DNAH2 (Dynein axonemal heavy chain 2) in Homo sapiens [Q9P225]

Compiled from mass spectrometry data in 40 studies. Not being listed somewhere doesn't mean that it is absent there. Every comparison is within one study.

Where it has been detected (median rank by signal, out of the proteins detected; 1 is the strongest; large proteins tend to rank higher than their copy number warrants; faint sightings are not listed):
• lymph | rank 67 of 250 (1 study)
• OV81.2 cells | rank 970 of 7200 (1 study)
• sperm | rank 930 of 3300 (8 studies, middle half 750 to 1400)
• lymph node | rank 1100 of 2000 (1 study)
• fibroblastic foci | rank 1300 of 2700 (1 study)
• bronchoalveolar lavage fluid | rank 1800 of 4600 (1 study)
• honeycomb cyst airway | rank 1600 of 3500 (1 study)
• motor cortex | rank 1700 of 3000 (1 study)
• neural progenitor cells | rank 1400 of 2200 (1 study)
• nasal epithelium ALI culture (Homo sapiens with Severe acute respiratory syndrome coronavirus 2) | rank 2000 of 4300 (1 study)
• nasal epithelium ALI culture | rank 2100 of 4300 (1 study)
• lung tumor | rank 2700 of 6800 (2 studies, 2200 to 3200)
• Calu-3 cells | rank 2900 of 7400 (2 studies, 1900 to 4000)
• skeletal muscle | rank 2500 of 5100 (1 study)
• OV231 cells | rank 3000 of 7200 (1 study)
• BeWo b30 cells | rank 2100 of 3300 (1 study)
• occipital artery | rank 2400 of 4200 (1 study)
• temporal artery | rank 2400 of 4200 (1 study)
• lymphoma cell lines | rank 3600 of 9100 (1 study)
• SEM cells | rank 3500 of 8100 (1 study)
• OVCAR-3 cells | rank 3500 of 7300 (1 study)
• Calu-3 cells (Homo sapiens with Severe acute respiratory syndrome coronavirus 2) | rank 4100 of 7500 (2 studies, 3100 to 5000)
• ovarian tumor | rank 4600 of 8900 (1 study)
• astrocytes (Homo sapiens with Severe acute respiratory syndrome coronavirus 2) | rank 3700 of 5600 (1 study)
• astrocytes (Homo sapiens with Human immunodeficiency virus 1 with Severe acute respiratory syndrome coronavirus 2) | rank 3800 of 5600 (1 study)
• fibroblasts (Homo sapiens with human cytomegalovirus) | rank 4400 of 6600 (1 study)
• MD55A3 cells | rank 4800 of 7700 (1 study)
• bone marrow mesenchymal stem cells | rank 4900 of 7100 (1 study)
• iPSC-derived macrophages | rank 5600 of 9100 (1 study)
• PSN1 cells | rank 5800 of 8900 (1 study)

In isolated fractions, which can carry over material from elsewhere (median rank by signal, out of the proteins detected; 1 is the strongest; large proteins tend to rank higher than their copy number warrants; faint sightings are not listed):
• T47D cells, mitochondria | rank 70 of 2100 (1 study)
• RKO cells, culture medium | rank 180 of 2200 (1 study)
• MCF-12F cells, mitochondria | rank 490 of 2100 (1 study)
• MDA-MB-231 cells, mitochondria | rank 530 of 2100 (1 study)

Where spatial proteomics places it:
• cytosol | NCI-H1975 cells

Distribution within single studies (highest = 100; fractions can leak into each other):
• T47D cells mitochondria 100, MCF-12F cells mitochondria 12, MDA-MB-231 cells mitochondria 8

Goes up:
• nsp15 H235A EndoU mutant vs wild-type SARS-CoV-2 (72 h) — human stem cell-derived lung alveolar type II epithelial cells — 1.7× (n=3)
• osteogenic induction for 14 days vs growth medium (day 0), mock control cells — human ASC/TERT1 adipose-derived mesenchymal stem cells carrying an empty vector — 2.4× (n=3)
• wheldone (1 µM, 24 h) vs DMSO — human OV231 ovarian cancer cells — 1.5× (n=3)
• DON plus prostratin vs untreated — human U1 promonocytic cells latently infected with HIV-1 — 1.5× (n=3)

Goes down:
• SARS-CoV-2 infection (24 h) vs mock — human Calu-3 cells — 2.1× (n=3)
• neurons vs neural progenitor cells — cortical neurons differentiated from human induced pluripotent stem cells vs neural progenitor cells differentiated from human induced pluripotent stem cells — quantified only in NPC (n=6)

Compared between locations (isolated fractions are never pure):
• late vs early endosomes, infected without amphotericin B — Homo sapiens A549 cells — 1.7× higher (n=3)
• FOXJ1-positive vs FOXJ1-negative epithelium — laser-microdissected epithelial cells from human fallopian tube lesions and high-grade serous carcinoma — 2× higher (n=25)